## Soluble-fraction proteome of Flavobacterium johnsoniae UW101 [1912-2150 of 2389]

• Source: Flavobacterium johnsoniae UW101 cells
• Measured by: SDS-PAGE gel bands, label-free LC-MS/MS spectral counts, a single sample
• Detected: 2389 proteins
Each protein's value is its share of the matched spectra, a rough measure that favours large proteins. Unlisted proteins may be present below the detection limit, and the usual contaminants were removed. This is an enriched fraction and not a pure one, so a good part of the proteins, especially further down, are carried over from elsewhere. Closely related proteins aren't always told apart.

Short-chain dehydrogenase/reductase SDR (Fjoh_3742): 75 ppm; N-acetyltransferase domain-containing protein (Fjoh_3181): 75 ppm; Electron transport protein SCO1/SenC (Fjoh_0960): 75 ppm; DUF4286 family protein (Fjoh_0845): 75 ppm; DUF3467 domain-containing protein (Fjoh_1945): 75 ppm; Hypothetical lipoprotein (Fjoh_1816): 75 ppm; DegT/DnrJ/EryC1/StrS aminotransferase (Fjoh_2237): 75 ppm; dITP/XTP pyrophosphatase (Fjoh_2403): 75 ppm; Peptidase family M23B (Fjoh_2800): 75 ppm; NLP/P60 protein (Fjoh_4966): 75 ppm; DUF3298 domain-containing protein (Fjoh_1616): 75 ppm; TPM domain-containing protein (Fjoh_4683): 75 ppm.
Two component transcriptional regulator, winged helix family (Fjoh_3049): 75 ppm; Sec translocon accessory complex subunit YajC (Fjoh_2203): 75 ppm; mannan endo-1,4-beta-mannosidase (Fjoh_4958): 75 ppm; Multi antimicrobial extrusion protein MatE (Fjoh_1062): 75 ppm; Thioesterase superfamily protein (Fjoh_2108): 75 ppm; GDP-mannose pyrophosphatase (Fjoh_2220): 75 ppm; GCN5-related N-acetyltransferase (Fjoh_2568): 75 ppm; ATPase AAA-type core domain-containing protein (Fjoh_3008): 75 ppm; DUF4440 domain-containing protein (Fjoh_2899): 75 ppm; N-acetyl-gamma-glutamyl-phosphate reductase (argC): 75 ppm; DUF5615 domain-containing protein (Fjoh_4962): 75 ppm; Choloylglycine hydrolase peptidase family C59 (Fjoh_2831): 75 ppm.
YdhG-like domain-containing protein (Fjoh_4704): 75 ppm; YdhG-like domain-containing protein (Fjoh_4698): 75 ppm; Helix-turn-helix domain protein (Fjoh_4372): 75 ppm; Alanine dehydrogenase (Fjoh_4205): 75 ppm; Polygalacturonase-like protein Glycoside hydrolase family 28 (Fjoh_4115): 75 ppm; Pectinesterase (Fjoh_4096): 75 ppm; DNA topoisomerase (Fjoh_2289): 75 ppm; Large-conductance mechanosensitive channel (mscL): 75 ppm; HNH endonuclease (Fjoh_3009): 75 ppm; NUDIX hydrolase (Fjoh_1570): 75 ppm; Aspartyl protease (Fjoh_4024): 75 ppm; WG repeat-containing protein (Fjoh_1577): 75 ppm.
protein-tyrosine-phosphatase (Fjoh_4993): 75 ppm; DUF1826 domain-containing protein (Fjoh_3182): 75 ppm; Response regulator receiver protein (Fjoh_4937): 75 ppm; Arsenate reductase (Fjoh_4784): 75 ppm; Metal-dependent HD superfamily phosphohydrolase (Fjoh_4748): 75 ppm; ABM domain-containing protein (Fjoh_4618): 75 ppm; Glycoside hydrolase-like protein (Fjoh_3966): 75 ppm; sucrose-phosphate synthase (Fjoh_3967): 75 ppm; Response regulator receiver protein (Fjoh_3821): 75 ppm; DUF4276 family protein (Fjoh_3707): 75 ppm; Glyoxalase/bleomycin resistance protein/dioxygenase (Fjoh_3188): 75 ppm; Glyoxalase/bleomycin resistance protein/dioxygenase (Fjoh_0066): 75 ppm.
DGPFAETKE family protein (Fjoh_0273): 75 ppm; beta-N-acetylhexosaminidase (Fjoh_0674): 75 ppm; Uncharacterized protein (Fjoh_1526): 75 ppm; DUF4038 domain-containing protein (Fjoh_4089): 75 ppm; Metal dependent phosphohydrolase (Fjoh_0967): 75 ppm; Sporulation domain protein (Fjoh_0996): 75 ppm; Type II toxin-antitoxin system RelE/ParE family toxin (Fjoh_1013): 75 ppm; Methylmalonyl-CoA epimerase (Fjoh_0659): 75 ppm; Uncharacterized protein (Fjoh_4566): 75 ppm; DUF3857 domain-containing protein (Fjoh_0511): 75 ppm; DUF3109 family protein (Fjoh_0523): 75 ppm; Thioesterase superfamily protein (Fjoh_0004): 75 ppm.
Protein-export membrane protein SecG (Fjoh_1845): 75 ppm; Endoribonuclease L-PSP (Fjoh_0668): 75 ppm; Crossover junction endodeoxyribonuclease RuvC (ruvC): 75 ppm; Mevalonate kinase-like protein (Fjoh_1387): 75 ppm; Activator of Hsp90 ATPase 1 family protein (Fjoh_2148): 75 ppm; Amino acid permease-associated region (Fjoh_1961): 75 ppm; Uncharacterized protein (Fjoh_4883): 75 ppm; NADH-quinone oxidoreductase subunit N (nuoN): 75 ppm; Hypothetical lipoprotein (Fjoh_0841): 75 ppm; Amino acid/peptide transporter (Fjoh_1421): 75 ppm; 5-formyltetrahydrofolate cyclo-ligase (Fjoh_0724): 75 ppm; Geranylgeranylglyceryl phosphate synthase (Fjoh_1584): 75 ppm.
Cyclic nucleotide-binding protein (Fjoh_3955): 75 ppm; Alkyl hydroperoxide reductase/ Thiol specific antioxidant/ Mal allergen (Fjoh_2010): 75 ppm; GCN5-related N-acetyltransferase (Fjoh_0949): 75 ppm; Transcriptional regulator, AraC family (Fjoh_3893): 75 ppm; Gylcosyl hydrolase 115 C-terminal domain-containing protein (Fjoh_3877): 75 ppm; Transcriptional regulator, HxlR family (Fjoh_3848): 75 ppm; DUF4348 domain-containing protein (Fjoh_2932): 75 ppm; GCN5-related N-acetyltransferase (Fjoh_0874): 75 ppm; Predicted MutT/NUDIX hydrolase family protein (Fjoh_3393): 75 ppm; Alpha-galactosidase (Fjoh_3110): 75 ppm; Hypothetical lipoprotein (Fjoh_3071): 75 ppm; DUF4262 domain-containing protein (Fjoh_2908): 75 ppm.
DUF4265 domain-containing protein (Fjoh_2835): 75 ppm; Metalloenzyme domain-containing protein (Fjoh_2225): 75 ppm; Alpha/beta hydrolase fold protein (Fjoh_4005): 75 ppm; Alpha/beta hydrolase (Fjoh_2197): 75 ppm; Transcriptional regulator, XRE family (Fjoh_2048): 75 ppm; Carboxypeptidase-like regulatory domain-containing protein (Fjoh_0129): 75 ppm; Uncharacterized protein (Fjoh_3033): 75 ppm; Uncharacterized MobA-related protein-like protein (Fjoh_4204): 75 ppm; MotA/TolQ/ExbB proton channel (Fjoh_0460): 75 ppm; DUF3575 domain-containing protein (Fjoh_3440): 75 ppm; Drug resistance transporter, EmrB/QacA subfamily (Fjoh_4904): 75 ppm; PfkB domain protein (Fjoh_0669): 75 ppm.
Carrier domain-containing protein (Fjoh_1089): 75 ppm; SusC-like TonB-dependent receptor (Fjoh_4562): 75 ppm; RagB/SusD domain protein (Fjoh_0781): 75 ppm; Transcriptional regulator, TetR family (Fjoh_1265): 75 ppm; MORN repeat protein (Fjoh_0610): 75 ppm; Transcriptional regulator, XRE family (Fjoh_2335): 75 ppm; PKD domain containing protein (Fjoh_1123): 75 ppm; Outer membrane protein beta-barrel domain-containing protein (Fjoh_0125): 75 ppm; Kojibiose hydrolase (Fjoh_4428): 75 ppm; Cell filamentation protein Fic (Fjoh_1091): 75 ppm; Bestrophin (Fjoh_2942): 75 ppm; Periplasmic ligand-binding sensor protein (Fjoh_4178): 75 ppm.
L-fucose transporter (Fjoh_4044): 75 ppm; Biosynthetic peptidoglycan transglycosylase (mtgA): 75 ppm; Zn-dependent hydrolase of the beta-lactamase fold-like protein (Fjoh_4699): 75 ppm; ATPase-like protein (Fjoh_0136): 75 ppm; Response regulator receiver protein (Fjoh_3361): 75 ppm; Alpha-glycosyltransferase-like protein Glycosyltransferase family 4 (Fjoh_0312): 75 ppm; Short-chain dehydrogenase/reductase SDR (Fjoh_0453): 75 ppm; Hypothetical lipoprotein (Fjoh_0971): 75 ppm; Response regulator receiver protein (Fjoh_4272): 75 ppm; Integral membrane protein TerC (Fjoh_2343): 75 ppm; Sec-independent protein translocase protein TatC (tatC): 75 ppm; Lnb N-terminal periplasmic domain-containing protein (Fjoh_0289): 75 ppm.
Mechanosensitive ion channel MscS domain-containing protein (Fjoh_2956): 75 ppm; Signal transduction histidine kinase, LytS (Fjoh_4133): 75 ppm; Sugar (Glycoside-Pentoside-Hexuronide) transporter (Fjoh_1997): 75 ppm; Metallophosphoesterase (Fjoh_0595): 75 ppm; Uncharacterized protein (Fjoh_4931): 75 ppm; DUF2874 domain containing protein (Fjoh_0643): 75 ppm; Uncharacterized protein (Fjoh_1866): 75 ppm; Peptidoglycan-binding domain 1 protein (Fjoh_1767): 75 ppm; Endonuclease III (nth): 75 ppm; Activator of Hsp90 ATPase 1 family protein (Fjoh_1708): 75 ppm; ABC transporter related (Fjoh_4932): 75 ppm; Cytochrome P450 (Fjoh_1643): 75 ppm.
Transcriptional regulator, LysR family (Fjoh_0873): 75 ppm; SusC-like TonB-dependent receptor (Fjoh_4255): 75 ppm; tRNA/rRNA methyltransferase (SpoU) (Fjoh_1465): 75 ppm; Efflux transporter, RND family, MFP subunit (Fjoh_2939): 75 ppm; SusC-like TonB-dependent receptor (Fjoh_1213): 75 ppm; 4Fe-4S ferredoxin, iron-sulfur binding domain protein (Fjoh_4211): 75 ppm; Hypothetical lipoprotein (Fjoh_1666): 75 ppm; Uncharacterized protein (Fjoh_2853): 75 ppm; Candidate alpha-glycosyltransferase Glycosyltransferase family 4 (Fjoh_0308): 75 ppm; Candidate beta-glycosidase Glycoside hydrolase family 3 (Fjoh_0775): 75 ppm; Surface antigen (D15) (Fjoh_1900): 75 ppm; Transcriptional regulator, MarR family (Fjoh_4752): 75 ppm.
Hypothetical lipoprotein (Fjoh_3948): 75 ppm; RagB/SusD domain protein (Fjoh_4254): 75 ppm; Oxygen sensor histidine kinase NreB (Fjoh_4627): 75 ppm; Adhesin domain-containing protein (Fjoh_2750): 75 ppm; TonB-dependent receptor (Fjoh_1875): 75 ppm; TonB-dependent siderophore receptor (Fjoh_2282): 75 ppm; DUF937 domain-containing protein (Fjoh_1383): 75 ppm; RDD domain containing protein (Fjoh_2233): 75 ppm; Lactoylglutathione lyase-like protein (Fjoh_1706): 75 ppm; Uncharacterized membrane-associated proteinn (Fjoh_1453): 75 ppm; Two component regulator three Y domain protein (Fjoh_1559): 75 ppm; Tetratricopeptide TPR_2 repeat protein (Fjoh_1065): 75 ppm.
AI-2E family transporter (Fjoh_4598): 75 ppm; histidine kinase (Fjoh_1970): 75 ppm; Hypothetical lipoprotein (Fjoh_3180): 75 ppm; Candidate beta-D-/alpha-L glycosyltransferase Glycosyltransferase family 2 (Fjoh_2515): 75 ppm; RagB/SusD domain protein (Fjoh_4094): 75 ppm; GDSL-like Lipase/Acylhydrolase family protein (Fjoh_0247): 75 ppm; 5'-Nucleotidase domain protein (Fjoh_3472): 75 ppm; Uracil phosphoribosyltransferase (Fjoh_1042): 75 ppm; Phospholipase/Carboxylesterase (Fjoh_2447): 75 ppm; Phospholipid/glycerol acyltransferase (Fjoh_2394): 75 ppm; Uncharacterized protein (Fjoh_2287): 75 ppm; Two component transcriptional regulator, winged helix family (Fjoh_3918): 75 ppm.
Antitoxin component YwqK of YwqJK toxin-antitoxin module (Fjoh_2385): 75 ppm; DUF4861 domain-containing protein (Fjoh_4187): 75 ppm; Lycopene beta and epsilon cyclase (Fjoh_0926): 75 ppm; ABC transporter related (Fjoh_2404): 75 ppm; Thioesterase superfamily protein (Fjoh_4719): 75 ppm; OmpH family outer membrane protein (Fjoh_4758): 75 ppm; DUF4159 domain-containing protein (Fjoh_4595): 75 ppm; HTH cro/C1-type domain-containing protein (Fjoh_4110): 75 ppm; Uncharacterized protein (Fjoh_3663): 75 ppm; Hypothetical lipoprotein (Fjoh_5055): 75 ppm; Uncharacterized protein (Fjoh_3506): 75 ppm; Peptidase M15C domain-containing protein (Fjoh_2886): 75 ppm.
Transcriptional regulator, AraC family (Fjoh_2491): 75 ppm; MscS Mechanosensitive ion channel (Fjoh_2049): 75 ppm; Candidate beta-xylosidase/alpha-L-arabinofuranosidase Glycoside hydrolase family 43 (Fjoh_1998): 75 ppm; Phytoene dehydrogenase-related protein (Fjoh_0057): 75 ppm; Gliding motility lipoprotein GldH (gldH): 75 ppm; Two component transcriptional regulator, LytTR family (Fjoh_4908): 75 ppm; Cell wall anchor protein (Fjoh_3297): 75 ppm; Polygalacturonase-like protein Glycoside hydrolase family 28 (Fjoh_3115): 75 ppm; GreA/GreB family elongation factor (Fjoh_2250): 75 ppm; Phosphoesterase, PA-phosphatase related (Fjoh_4469): 75 ppm; Hypothetical lipoprotein (Fjoh_0711): 75 ppm; Uncharacterized protein (Fjoh_0705): 75 ppm.
Peptide methionine sulfoxide reductase MsrA (msrA): 75 ppm; ATP-binding protein (Fjoh_4097): 75 ppm; Pentapeptide repeat protein (Fjoh_0182): 75 ppm; Hypothetical lipoprotein (Fjoh_3705): 75 ppm; Peptidase family S33 (Fjoh_0592): 75 ppm; DUF4153 domain-containing protein (Fjoh_1488): 75 ppm; Methyltransferase domain-containing protein (Fjoh_4453): 75 ppm; DUF6377 domain-containing protein (Fjoh_3390): 75 ppm; Hypothetical lipoprotein (Fjoh_4302): 75 ppm; Thioredoxin domain-containing protein (Fjoh_1422): 75 ppm; Candidate esterase Carbohydrate esterase family 4 (Fjoh_2522): 75 ppm; Candidate beta-glycosyltransferase Glycosyltransferase family 2 (Fjoh_0448): 75 ppm.
Translation factor SUA5 (Fjoh_2922): 75 ppm; Small ribosomal subunit protein bS20 (rpsT): 75 ppm; Uncharacterized protein (Fjoh_4727): 75 ppm; Uncharacterized protein (Fjoh_1011): 75 ppm; protein-tyrosine-phosphatase (Fjoh_0006): 56 ppm; Cyclic nucleotide-binding protein (Fjoh_3827): 56 ppm; DUF3291 domain-containing protein (Fjoh_4619): 56 ppm; Bacteriophage CI repressor (Fjoh_2803): 56 ppm; Response regulator receiver protein (Fjoh_4841): 56 ppm; Adenylosuccinate lyase (Fjoh_0424): 56 ppm; Nitric oxide reductase large subunit-like protein (Fjoh_2413): 56 ppm; ATP-dependent dethiobiotin synthetase BioD (bioD): 56 ppm.
Phage abortive infection protein (Fjoh_3577): 56 ppm; MazG nucleotide pyrophosphohydrolase (Fjoh_0509): 56 ppm; S23 ribosomal protein (Fjoh_2269): 56 ppm; Sugar 3,4-ketoisomerase QdtA cupin domain-containing protein (Fjoh_0335): 56 ppm; Na+/H+ antiporter (Fjoh_0170): 56 ppm; Uncharacterized protein (Fjoh_2911): 56 ppm; thioredoxin-dependent peroxiredoxin (Fjoh_2440): 56 ppm; SnoaL-like domain-containing protein (Fjoh_2819): 56 ppm; Sulfotransferase family protein (Fjoh_5010): 56 ppm; Transcriptional regulator, LacI family (Fjoh_4188): 56 ppm; Hypothetical lipoprotein (Fjoh_1920): 56 ppm; Phosphate transporter (Fjoh_2578): 56 ppm.
MerR HTH family regulatory protein (Fjoh_2373): 56 ppm; SnoaL-like domain-containing protein (Fjoh_2145): 56 ppm; Efflux transporter, RND family, MFP subunit (Fjoh_3932): 56 ppm; Two component transcriptional regulator, LytTR family (Fjoh_1679): 56 ppm; Peptidase family M22-like protein (Fjoh_1673): 56 ppm; NmrA family protein (Fjoh_3958): 56 ppm; Short-chain dehydrogenase/reductase SDR (Fjoh_4121): 56 ppm; Nitrogen-fixing NifU domain protein (Fjoh_1326): 56 ppm; Mutarotase (Fjoh_4705): 56 ppm; Uncharacterized protein (Fjoh_1258): 56 ppm; DUF6985 domain-containing protein (Fjoh_4150): 56 ppm.